Arabidopsis thaliana Uncharacterized protein At2g19710 (At2g19710) [AT2G19710]

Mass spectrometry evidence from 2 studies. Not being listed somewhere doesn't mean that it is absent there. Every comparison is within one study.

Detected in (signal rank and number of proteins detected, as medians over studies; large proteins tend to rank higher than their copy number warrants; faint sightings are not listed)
- whole plant [#7300 of 10000 (1 study)]

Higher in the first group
- nitrogen starvation vs control with nitrogen, in atg5 knockout — Arabidopsis thaliana plants — quantified only in atg5 N starvation (n=4)
- nitrogen starvation vs control with nitrogen, in atg7 knockout — Arabidopsis thaliana plants — quantified only in atg7 N starvation (n=4)